# Saccharomyces cerevisiae NHP6B – Non-histone chromosomal protein 6B

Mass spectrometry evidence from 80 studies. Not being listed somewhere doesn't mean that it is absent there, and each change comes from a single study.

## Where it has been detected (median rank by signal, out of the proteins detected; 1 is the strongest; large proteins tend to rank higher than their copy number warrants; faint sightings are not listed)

* meiotic cells: #730 of 2600 (1 study)
* cultured cells: #810 of 3200 (68 studies, middle half 580 to 1300)
* colonies: #830 of 2500 (1 study)

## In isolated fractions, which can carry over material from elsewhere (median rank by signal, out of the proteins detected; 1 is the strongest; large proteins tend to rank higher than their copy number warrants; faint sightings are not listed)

* cultured cells, nucleus: #110 of 3300 (1 study)
* cultured cells, 78,000 g pellet: #290 of 2800 (1 study)
* cultured cells, 24,000 g pellet: #480 of 3400 (1 study)
* cultured cells, mitochondria: #550 of 3300 (2 studies, 510 to 590)
* cultured cells, chromatin: #760 of 4600 (1 study)
* cultured cells, 12,000 g pellet: #700 of 3600 (1 study)
* cultured cells, 6,000 g pellet: #890 of 4000 (1 study)
* cultured cells, cytosol: #720 of 2600 (1 study)
* cultured cells, insoluble fraction: #910 of 3200 (1 study)
* cultured cells, 3,000 g pellet: #1100 of 3900 (1 study)
* cultured cells, 1,000 g pellet: #1200 of 3900 (1 study)

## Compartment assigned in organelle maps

* nucleus: yeast cells

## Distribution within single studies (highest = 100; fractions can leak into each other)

* fractions of cultured cells: 78,000 g pellet 100, 24,000 g pellet 65, 12,000 g pellet 46, 6,000 g pellet 43, down to 1,000 g pellet 30

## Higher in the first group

* Saccharomyces cerevisiae cells grown in synthetic complete glucose medium; ups1Δ vs wild type: 1.8x (n=4)
* Saccharomyces cerevisiae cells; 42 °C for 60 min vs 25 °C, wild type: 1.8x (n=3)
* diploid SK1 budding yeast cells; 5 h vs 0 h in sporulation medium: 1.6x (n=3)
* diploid SK1 budding yeast cells; 10 h vs 0 h in sporulation medium: 1.9x (n=3)
* Saccharomyces cerevisiae BY4741 cells; 2 h glycerol at 37°C vs glucose, wild type: 1.7x (n=4)
* Saccharomyces cerevisiae cells; ethanol vs glucose as carbon source, wild type: 1.7x (n=4)
* haploid Saccharomyces cerevisiae cells grown in SCD medium; prior heat shock vs no heat shock, 1 h glucose starvation: 1.9x (n=4)

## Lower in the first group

* chromatin fraction of alpha-factor G1-arrested Saccharomyces cerevisiae cells; Zeocin vs untreated, in wild-type cells: 2.2x (n=3)
* Saccharomyces cerevisiae cells; 42 °C for 60 min vs 25 °C, Hsf1-depleted Msn2/4-deleted cells: 3.4x (n=3)
* Saccharomyces cerevisiae cells; 37 °C for 60 min vs 25 °C, Hsf1-depleted Msn2/4-deleted cells: 1.7x (n=3)

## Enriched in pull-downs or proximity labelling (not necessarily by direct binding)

* anti-HA pull-downs from Saccharomyces cerevisiae cell lysates; HA-PUB1 WT pull-down vs background control pull-down: 9.9x (n=5)

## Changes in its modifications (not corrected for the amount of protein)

* S89 phosphorylation (P11633): Saccharomyces cerevisiae cells grown in SD medium; 8 days of starvation vs exponential growth, both untreated: quantified only in day 8 untreated (n=3)
* T53 phosphorylation (P11633): W303 Saccharomyces cerevisiae cells synchronized in G1 with alpha factor and released; nocodazole mitotic arrest (90 min) vs early S-phase (30 min) after release from G1: 2.6x higher (n=3)
* T53 phosphorylation (P11633): Saccharomyces cerevisiae wild-type cells grown in synthetic dextrose complete medium; nitrogen starvation vs exponential growth, wild type: 1.7x lower (n=6)